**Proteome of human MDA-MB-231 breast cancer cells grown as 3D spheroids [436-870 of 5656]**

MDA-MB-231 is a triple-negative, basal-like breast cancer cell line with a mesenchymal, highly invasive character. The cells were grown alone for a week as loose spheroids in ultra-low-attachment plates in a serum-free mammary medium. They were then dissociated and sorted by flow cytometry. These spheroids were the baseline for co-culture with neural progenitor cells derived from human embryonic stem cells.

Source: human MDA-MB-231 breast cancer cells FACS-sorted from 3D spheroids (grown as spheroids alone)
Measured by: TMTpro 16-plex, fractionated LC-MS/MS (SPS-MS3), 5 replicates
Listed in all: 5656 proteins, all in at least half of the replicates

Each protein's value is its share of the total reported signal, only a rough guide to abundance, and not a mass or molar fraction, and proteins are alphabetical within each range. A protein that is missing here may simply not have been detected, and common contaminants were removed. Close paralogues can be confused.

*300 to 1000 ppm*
ACIN1 (Apoptotic chromatin condensation inducer in the nucleus); ACO2 (Aconitate hydratase, mitochondrial); ACTR1A (Alpha-centractin); ACTR2 (Actin-related protein 2); AHNAK2 (Protein AHNAK2); AHSA1 (Activator of 90 kDa heat shock protein ATPase homolog 1); AKAP13 (A-kinase anchor protein 13); AKR1A1 (Aldo-keto reductase family 1 member A1); ALDH18A1 (Delta-1-pyrroline-5-carboxylate synthase); ALDH1B1 (Aldehyde dehydrogenase X, mitochondrial); ALDH7A1 (Alpha-aminoadipic semialdehyde dehydrogenase); ALDH9A1 (4-trimethylaminobutyraldehyde dehydrogenase); AMPD2 (AMP deaminase 2); ANKHD1 (Ankyrin repeat and KH domain-containing protein 1).
AP2A1 (AP-2 complex subunit alpha-1); AP3B1 (AP-3 complex subunit beta-1); API5 (Apoptosis inhibitor 5); AQR (RNA helicase aquarius); ARCN1 (Coatomer subunit delta); ARF4 (ADP-ribosylation factor 4); ARFIP1 (Arfaptin-1); ARHGAP1 (Rho GTPase-activating protein 1); ARHGDIB (Rho GDP-dissociation inhibitor 2); ATP1A1 (Sodium/potassium-transporting ATPase subunit alpha-1); ATXN2L (Ataxin-2-like protein); BAG6 (Large proline-rich protein BAG6); BRD4 (Bromodomain-containing protein 4); CAP2 (Adenylyl cyclase-associated protein 2).
CAPRIN1 (Caprin-1); CBR1 (Carbonyl reductase [NADPH] 1); CCAR2 (Cell cycle and apoptosis regulator protein 2); CCDC93 (Coiled-coil domain-containing protein 93); CDK11B (Cyclin-dependent kinase 11B); CDV3 (Protein CDV3 homolog); CKB (Creatine kinase B-type); CLINT1 (Clathrin interactor 1); CMPK1 (UMP-CMP kinase); CMTR1 (Cap-specific mRNA (nucleoside-2'-O-)-methyltransferase 1); CNDP2 (Cytosolic non-specific dipeptidase); CNOT1 (CCR4-NOT transcription complex subunit 1); CNP (2',3'-cyclic-nucleotide 3'-phosphodiesterase); COPS2 (COP9 signalosome complex subunit 2).
COPS4 (COP9 signalosome complex subunit 4); CORO1C (Coronin-1C); CPNE1 (Copine-1); CPOX (Oxygen-dependent coproporphyrinogen-III oxidase, mitochondrial); CPSF6 (Cleavage and polyadenylation specificity factor subunit 6); CRTAP (Cartilage-associated protein); CSNK2A1 (Casein kinase II subunit alpha); CTH (Cystathionine gamma-lyase); CTNNA1 (Catenin alpha-1); CTTN (Src substrate cortactin); CUL2 (Cullin-2); CUL3 (Cullin-3); CUL4B (Cullin-4B); DDX1 (ATP-dependent RNA helicase DDX1).
DDX23 (Probable ATP-dependent RNA helicase DDX23); DECR1 (2,4-dienoyl-CoA reductase [(3E)-enoyl-CoA-producing], mitochondrial); DHX8 (ATP-dependent RNA helicase DHX8); DKC1 (H/ACA ribonucleoprotein complex subunit DKC1); DLG1 (Disks large homolog 1); DLST (Dihydrolipoyllysine-residue succinyltransferase component of 2-oxoglutarate dehydrogenase complex, mitochondrial); DNAJB1 (DnaJ homolog subfamily B member 1); DNAJC7 (DnaJ homolog subfamily C member 7); DNM1L (Dynamin-1-like protein); DNMT1 (DNA (cytosine-5)-methyltransferase 1); DOCK7 (Dedicator of cytokinesis protein 7); DPP3 (Dipeptidyl peptidase 3); DYNC1I2 (Cytoplasmic dynein 1 intermediate chain 2); DYNC1LI1 (Cytoplasmic dynein 1 light intermediate chain 1).
EBNA1BP2 (Probable rRNA-processing protein EBP2); ECHS1 (Enoyl-CoA hydratase, mitochondrial); ECPAS (Proteasome adapter and scaffold protein ECM29); EEF1B2 (Elongation factor 1-beta); EHD4 (EH domain-containing protein 4); EIF2A (Eukaryotic translation initiation factor 2A); EIF3D (Eukaryotic translation initiation factor 3 subunit D); EIF3E (Eukaryotic translation initiation factor 3 subunit E); EIF3G (Eukaryotic translation initiation factor 3 subunit G); EIF3M (Eukaryotic translation initiation factor 3 subunit M); EIF4B (Eukaryotic translation initiation factor 4B); EIF4G2 (Eukaryotic translation initiation factor 4 gamma 2); EIF4H (Eukaryotic translation initiation factor 4H); EIF5A (Eukaryotic translation initiation factor 5A-1).
EPB41L2 (Band 4.1-like protein 2); ERC1 (ELKS/Rab6-interacting/CAST family member 1); EXOC7 (Exocyst complex component 7); EXOSC10 (Exosome complex component 10); FAM114A1 (Protein NOXP20); FAM50A (Protein FAM50A); FEN1 (Flap endonuclease 1); FKBP3 (Peptidyl-prolyl cis-trans isomerase FKBP3); FKBP5 (Peptidyl-prolyl cis-trans isomerase FKBP5); FTSJ3 (pre-rRNA 2'-O-ribose RNA methyltransferase FTSJ3); FUBP1 (Far upstream element-binding protein 1); FUS (RNA-binding protein FUS); G3BP2 (Ras GTPase-activating protein-binding protein 2); GAPDHS (Glyceraldehyde-3-phosphate dehydrogenase, testis-specific).
GART (Trifunctional purine biosynthetic protein adenosine-3); GBE1 (1,4-alpha-glucan-branching enzyme); GFPT1 (Glutamine--fructose-6-phosphate aminotransferase [isomerizing] 1); GLRX3 (Glutaredoxin-3); GMPS (GMP synthase [glutamine-hydrolyzing]); GNL3 (Guanine nucleotide-binding protein-like 3); GNPDA1 (Glucosamine-6-phosphate deaminase 1); GOLGA3 (Golgin subfamily A member 3); GOLGB1 (Golgin subfamily B member 1); GSPT1 (Eukaryotic peptide chain release factor GTP-binding subunit ERF3A); GSTK1 (Glutathione S-transferase kappa 1); GSTM4 (Glutathione S-transferase Mu 4); H2BC20P (Putative histone H2B type 2-C); H3C15 (Histone H3.2).
HADHB (Trifunctional enzyme subunit beta, mitochondrial); HCFC1 (Host cell factor 1); HDAC2 (Histone deacetylase 2); HEBP1 (Heme-binding protein 1); HECTD1 (E3 ubiquitin-protein ligase HECTD1); HNRNPH2 (Heterogeneous nuclear ribonucleoprotein H2); HNRNPH3 (Heterogeneous nuclear ribonucleoprotein H3); HSD17B4 (Peroxisomal multifunctional enzyme type 2); IDE (Insulin-degrading enzyme); IDH3A (Isocitrate dehydrogenase [NAD] subunit alpha, mitochondrial); IGF2BP2 (Insulin-like growth factor 2 mRNA-binding protein 2); INPPL1 (Phosphatidylinositol 3,4,5-trisphosphate 5-phosphatase 2); IPO7 (Importin-7); ITGB4 (Integrin beta-4).
KIAA1217 (Sickle tail protein homolog); KLC2 (Kinesin light chain 2); KPNA2 (Importin subunit alpha-1); LARP1 (La-related protein 1); LRBA (Lipopolysaccharide-responsive and beige-like anchor protein); LUZP1 (Leucine zipper protein 1); MAP2K2 (Dual specificity mitogen-activated protein kinase kinase 2); MAPK14 (Mitogen-activated protein kinase 14); MARS1 (Methionine--tRNA ligase, cytoplasmic); MAT2A (S-adenosylmethionine synthase isoform type-2); MCM2 (DNA replication licensing factor MCM2); MCM3 (DNA replication licensing factor MCM3); MCM5 (DNA replication licensing factor MCM5); MDH1 (Malate dehydrogenase, cytoplasmic).
ME2 (NAD-dependent malic enzyme, mitochondrial); MINPP1 (Multiple inositol polyphosphate phosphatase 1); MPRIP (Myosin phosphatase Rho-interacting protein); MRPL38 (Large ribosomal subunit protein mL38); MSH2 (DNA mismatch repair protein Msh2); MSH6 (DNA mismatch repair protein Msh6); MYO18A (Unconventional myosin-XVIIIa); NACA (Nascent polypeptide-associated complex subunit alpha, muscle-specific form); NADK2 (NAD kinase 2, mitochondrial); NAP1L4 (Nucleosome assembly protein 1-like 4); NDRG1 (Protein NDRG1); NDUFS1 (NADH-ubiquinone oxidoreductase 75 kDa subunit, mitochondrial); NDUFS3 (NADH dehydrogenase [ubiquinone] iron-sulfur protein 3, mitochondrial); NFKB1 (Nuclear factor NF-kappa-B p105 subunit).
NPLOC4 (Nuclear protein localization protein 4 homolog); NSUN2 (RNA cytosine C(5)-methyltransferase NSUN2); NT5C2 (Cytosolic purine 5'-nucleotidase); NUDT21 (Cleavage and polyadenylation specificity factor subunit 5); NUP107 (Nuclear pore complex protein Nup107); NUP93 (Nuclear pore complex protein Nup93); NUP98 (Nuclear pore complex protein Nup98-Nup96); OPA1 (Dynamin-like GTPase OPA1, mitochondrial); P3H1 (Prolyl 3-hydroxylase 1); PACSIN2 (Protein kinase C and casein kinase substrate in neurons protein 2); PAK2 (Serine/threonine-protein kinase PAK 2); PALM2AKAP2 (PALM2-AKAP2 fusion protein); PAPSS2 (Bifunctional 3'-phosphoadenosine 5'-phosphosulfate synthase 2); PARK7 (Parkinson disease protein 7).
PCMT1 (Protein-L-isoaspartate(D-aspartate) O-methyltransferase); PCNA (Proliferating cell nuclear antigen); PDAP1 (28 kDa heat- and acid-stable phosphoprotein); PDLIM5 (PDZ and LIM domain protein 5); PDPR (Pyruvate dehydrogenase phosphatase regulatory subunit, mitochondrial); PFAS (Phosphoribosylformylglycinamidine synthase); PHB2 (Prohibitin-2); PIN4 (Peptidyl-prolyl cis-trans isomerase NIMA-interacting 4); PITRM1 (Presequence protease, mitochondrial); PLOD3 (Multifunctional procollagen lysine hydroxylase and glycosyltransferase LH3); PNN (Pinin); PNPT1 (Polyribonucleotide nucleotidyltransferase 1, mitochondrial); PPA2 (Inorganic pyrophosphatase 2, mitochondrial); PPAT (Amidophosphoribosyltransferase).
PPM1G (Protein phosphatase 1G); PPP1R12A (Protein phosphatase 1 regulatory subunit 12A); PPP1R13L (RelA-associated inhibitor); PPP2CB (Serine/threonine-protein phosphatase 2A catalytic subunit beta isoform); PRDX2 (Peroxiredoxin-2); PRDX5 (Peroxiredoxin-5, mitochondrial); PRMT1 (Protein arginine N-methyltransferase 1); PRPF31 (U4/U6 small nuclear ribonucleoprotein Prp31); PRPF40A (Pre-mRNA-processing factor 40 homolog A); PSMA5 (Proteasome subunit alpha type-5); PSMA6 (Proteasome subunit alpha type-6); PSMB1 (Proteasome subunit beta type-1); PSMC1 (26S proteasome regulatory subunit 4); PSMD13 (26S proteasome non-ATPase regulatory subunit 13).
PSMD14 (26S proteasome non-ATPase regulatory subunit 14); PSME1 (Proteasome activator complex subunit 1); PSPC1 (Paraspeckle component 1); PTPN1 (Tyrosine-protein phosphatase non-receptor type 1); PTPN11 (Tyrosine-protein phosphatase non-receptor type 11); RAD23B (UV excision repair protein RAD23 homolog B); RALY (RNA-binding protein Raly); RANGAP1 (Ran GTPase-activating protein 1); RAPH1 (Ras-associated and pleckstrin homology domains-containing protein 1); RAVER1 (Ribonucleoprotein PTB-binding 1); RBM10 (RNA-binding protein 10); RBM12 (RNA-binding protein 12); RBM12B (RNA-binding protein 12B); RBM14 (RNA-binding protein 14).
RBM25 (RNA-binding protein 25); RBM39 (RNA-binding protein 39); RBM4 (RNA-binding protein 4); RBM6 (RNA-binding protein 6); RBMX (RNA-binding motif protein, X chromosome); RCN1 (Reticulocalbin-1); RDX (Radixin); RNF20 (E3 ubiquitin-protein ligase BRE1A); RNPEP (Aminopeptidase B); ROCK2 (Rho-associated protein kinase 2); RPA1 (Replication protein A 70 kDa DNA-binding subunit); RPL13A (Large ribosomal subunit protein uL13); RPL18 (Large ribosomal subunit protein eL18); RPL22 (Large ribosomal subunit protein eL22).
RPL23 (Large ribosomal subunit protein uL14); RPL23A (Large ribosomal subunit protein uL23); RPL24 (Large ribosomal subunit protein eL24); RPL27A (Large ribosomal subunit protein uL15); RPL36 (Large ribosomal subunit protein eL36); RPL6 (Large ribosomal subunit protein eL6); RPL9 (Large ribosomal subunit protein uL6); RPS10 (Small ribosomal subunit protein eS10); RPS11 (Small ribosomal subunit protein uS17); RPS15A (Small ribosomal subunit protein uS8); RPS19 (Small ribosomal subunit protein eS19); RPS21 (Small ribosomal subunit protein eS21); RPS28 (Small ribosomal subunit protein eS28); RPS6 (Small ribosomal subunit protein eS6).
RPS8 (Small ribosomal subunit protein eS8); RRM1 (Ribonucleoside-diphosphate reductase large subunit); RUFY1 (RUN and FYVE domain-containing protein 1); RUVBL1 (RuvB-like 1); RUVBL2 (RuvB-like 2); SAE1 (SUMO-activating enzyme subunit 1); SAFB2 (Scaffold attachment factor B2); SAMHD1 (Deoxynucleoside triphosphate triphosphohydrolase SAMHD1); SARS1 (Serine--tRNA ligase, cytoplasmic); SART1 (U4/U6.U5 tri-snRNP-associated protein 1); SEC16A (Protein transport protein Sec16A); SEC31A (Protein transport protein Sec31A); SEPTIN11 (Septin-11); SEPTIN2 (Septin-2).
SEPTIN7 (Septin-7); SERBP1 (SERPINE1 mRNA-binding protein 1); SET (Protein SET); SF1 (Splicing factor 1); SF3A3 (Splicing factor 3A subunit 3); SH3BGRL3 (SH3 domain-binding glutamic acid-rich-like protein 3); SH3GLB1 (Endophilin-B1); SLC3A2 (Amino acid transporter heavy chain SLC3A2); SMARCA5 (SWI/SNF-related matrix-associated actin-dependent regulator of chromatin subfamily A member 5); SMARCC2 (SWI/SNF complex subunit SMARCC2); SMU1 (WD40 repeat-containing protein SMU1); SNRPB (Small nuclear ribonucleoprotein-associated proteins B and B'); SNW1 (SNW domain-containing protein 1); SNX1 (Sorting nexin-1).
SNX2 (Sorting nexin-2); SNX3 (Sorting nexin-3); SNX6 (Sorting nexin-6); SON (Protein SON); SPAG9 (C-Jun-amino-terminal kinase-interacting protein 4); SPTBN2 (Spectrin beta chain, non-erythrocytic 2); SRP54 (Signal recognition particle subunit SRP54); SRP68 (Signal recognition particle subunit SRP68); SRSF10 (Serine/arginine-rich splicing factor 10); SRSF4 (Serine/arginine-rich splicing factor 4); SRSF6 (Serine/arginine-rich splicing factor 6); SRSF7 (Serine/arginine-rich splicing factor 7); SSBP1 (Single-stranded DNA-binding protein, mitochondrial); ST13 (Hsc70-interacting protein).
STAT3 (Signal transducer and activator of transcription 3); STAU1 (Double-stranded RNA-binding protein Staufen homolog 1); STK24 (Serine/threonine-protein kinase 24); STOML2 (Stomatin-like protein 2, mitochondrial); STRAP (Serine-threonine kinase receptor-associated protein); SUCLG2 (Succinate--CoA ligase [GDP-forming] subunit beta, mitochondrial); SUGT1 (Protein SGT1 homolog); SVIL (Supervillin); SWAP70 (Switch-associated protein 70); TES (Testin); THOP1 (Thimet oligopeptidase); TIAL1 (Nucleolysin TIAR); TIMM44 (Mitochondrial import inner membrane translocase subunit TIM44); TJP1 (Tight junction protein 1).
TMF1 (TATA element modulatory factor); TMOD3 (Tropomodulin-3); TMPO (Lamina-associated polypeptide 2, isoform alpha); TNS3 (Tensin-3); TOP2A (DNA topoisomerase 2-alpha); TOP2B (DNA topoisomerase 2-beta); TP53BP1 (TP53-binding protein 1); TPD52L2 (Tumor protein D54); TRA2A (Transformer-2 protein homolog alpha); TRA2B (Transformer-2 protein homolog beta); TRIP10 (Cdc42-interacting protein 4); TRIP11 (Thyroid receptor-interacting protein 11); TSN (Translin); TUBB (Tubulin beta chain).
TUFM (Elongation factor Tu, mitochondrial); TXLNA (Alpha-taxilin); TXNL1 (Thioredoxin-like protein 1); U2SURP (U2 snRNP-associated SURP motif-containing protein); UACA (Uveal autoantigen with coiled-coil domains and ankyrin repeats); UBA2 (SUMO-activating enzyme subunit 2); UBE2I (SUMO-conjugating enzyme UBC9); UBE2N (Ubiquitin-conjugating enzyme E2 N); UBLCP1 (Ubiquitin-like domain-containing CTD phosphatase 1); UCHL3 (Ubiquitin carboxyl-terminal hydrolase isozyme L3); USO1 (General vesicular transport factor p115); USP14 (Ubiquitin carboxyl-terminal hydrolase 14); USP15 (Ubiquitin carboxyl-terminal hydrolase 15); USP9X (Ubiquitin carboxyl-terminal hydrolase 9X).
VPS4B (Vacuolar protein sorting-associated protein 4B); WBP11 (WW domain-binding protein 11); YBX3 (Y-box-binding protein 3); YWHAG (14-3-3 protein gamma); YWHAH (14-3-3 protein eta); ZC3H14 (Zinc finger CCCH domain-containing protein 14); ZFR (Zinc finger RNA-binding protein).

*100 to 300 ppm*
ABCF2 (ATP-binding cassette sub-family F member 2); ABCF3 (ATP-binding cassette sub-family F member 3); ADK (Adenosine kinase); AK1 (Adenylate kinase isoenzyme 1); AKR1B1 (Aldo-keto reductase family 1 member B1); AP2M1 (AP-2 complex subunit mu); BZW1 (eIF5-mimic protein 2); C3 (Complement C3); CAB39 (Calcium-binding protein 39); CARM1 (Histone-arginine methyltransferase CARM1); CDC42BPB (Serine/threonine-protein kinase MRCK beta); CELF1 (CUGBP Elav-like family member 1); COPS5 (COP9 signalosome complex subunit 5); CRNKL1 (Crooked neck-like protein 1); CSTF3 (Cleavage stimulation factor subunit 3); CTPS1 (CTP synthase 1); DDX18 (ATP-dependent RNA helicase DDX18); DDX27 (Probable ATP-dependent RNA helicase DDX27); DDX42 (ATP-dependent RNA helicase DDX42); DHX30 (ATP-dependent RNA helicase DHX30); DLAT (Dihydrolipoyllysine-residue acetyltransferase component of pyruvate dehydrogenase complex, mitochondrial); EDC4 (Enhancer of mRNA-decapping protein 4); EIF3H (Eukaryotic translation initiation factor 3 subunit H); ERAP1 (Endoplasmic reticulum aminopeptidase 1); ESYT1 (Extended synaptotagmin-1); ETF1 (Eukaryotic peptide chain release factor subunit 1); FAM120A (Constitutive coactivator of PPAR-gamma-like protein 1); FARSB (Phenylalanine--tRNA ligase beta subunit).
FLII (Protein flightless-1 homolog); FYCO1 (FYVE and coiled-coil domain-containing protein 1); GAPVD1 (GTPase-activating protein and VPS9 domain-containing protein 1); GBP1 (Guanylate-binding protein 1); GCC2 (GRIP and coiled-coil domain-containing protein 2); GRIPAP1 (GRIP1-associated protein 1); GRSF1 (G-rich sequence factor 1); H2AJ (Histone H2A.J); HDGFL2 (Hepatoma-derived growth factor-related protein 2); HINT1 (Adenosine 5'-monophosphoramidase HINT1); INF2 (Inverted formin-2); KLC1 (Kinesin light chain 1); MTA2 (Metastasis-associated protein MTA2); MTREX (Exosome RNA helicase MTR4); MYO1B (Unconventional myosin-Ib); NAA10 (N-alpha-acetyltransferase 10); NAT10 (RNA cytidine acetyltransferase); NIT2 (Omega-amidase NIT2); NUP153 (Nuclear pore complex protein Nup153); NUP43 (Nucleoporin Nup43); NUP54 (Nucleoporin p54); OSBP (Oxysterol-binding protein 1); OTUB1 (Ubiquitin thioesterase OTUB1); PALLD (Palladin); PDP1 ([Pyruvate dehydrogenase [acetyl-transferring]]-phosphatase 1, mitochondrial); PFKL (ATP-dependent 6-phosphofructokinase, liver type); PITPNB (Phosphatidylinositol transfer protein beta isoform); PLOD2 (Procollagen-lysine,2-oxoglutarate 5-dioxygenase 2).
POLR2B (DNA-directed RNA polymerase II subunit RPB2); PPID (Peptidyl-prolyl cis-trans isomerase D); PPP2R5D (Serine/threonine-protein phosphatase 2A 56 kDa regulatory subunit delta isoform); PRKAR1B (cAMP-dependent protein kinase type I-beta regulatory subunit); PRP4K (Serine/threonine-protein kinase PRP4 homolog); PRRC2C (Protein PRRC2C); PSMC4 (26S proteasome regulatory subunit 6B); PSMD7 (26S proteasome non-ATPase regulatory subunit 7); PSMD8 (26S proteasome non-ATPase regulatory subunit 8); PTGR1 (Prostaglandin reductase 1); PTPN23 (Tyrosine-protein phosphatase non-receptor type 23); PTRH1 (Peptidyl-tRNA hydrolase); RAE1 (mRNA export factor RAE1); RAN (GTP-binding nuclear protein Ran); RBMXL1 (RNA binding motif protein, X-linked-like-1); RCC2 (Protein RCC2); RELA (Transcription factor p65); REXO2 (Oligoribonuclease, mitochondrial); RPL10 (60S ribosomal protein L10); RPL18A (Large ribosomal subunit protein eL20); RPL31 (Large ribosomal subunit protein eL31); RPS14 (Small ribosomal subunit protein uS11); RPS17 (Small ribosomal subunit protein eS17); RPS18 (Small ribosomal subunit protein uS13); S100A11 (Protein S100-A11); SCFD1 (Sec1 family domain-containing protein 1); SDHA (Succinate dehydrogenase [ubiquinone] flavoprotein subunit, mitochondrial); SEC23A (Protein transport protein Sec23A).
SEC23IP (SEC23-interacting protein); SNRPD2 (Small nuclear ribonucleoprotein Sm D2); SNRPD3 (Small nuclear ribonucleoprotein Sm D3); SNX12 (Sorting nexin-12); SPANXB1 (Sperm protein associated with the nucleus on the X chromosome B1); SRSF3 (Serine/arginine-rich splicing factor 3); STK3 (Serine/threonine-protein kinase 3); TBC1D2 (TBC1 domain family member 2A); TCEA1 (Transcription elongation factor A protein 1); TOMM34 (Mitochondrial import receptor subunit TOM34); TPP2 (Tripeptidyl-peptidase 2); UFD1 (Ubiquitin recognition factor in ER-associated degradation protein 1); UTP14A (U3 small nucleolar RNA-associated protein 14 homolog A); VPS26A (Vacuolar protein sorting-associated protein 26A); WASHC2A (WASH complex subunit 2A); WBP2 (WW domain-binding protein 2); WDR44 (WD repeat-containing protein 44); XPNPEP1 (Xaa-Pro aminopeptidase 1); YBX1 (Y-box-binding protein 1); YWHAB (14-3-3 protein beta/alpha); ZC3HAV1 (Zinc finger CCCH-type antiviral protein 1); ZNF326 (DBIRD complex subunit ZNF326).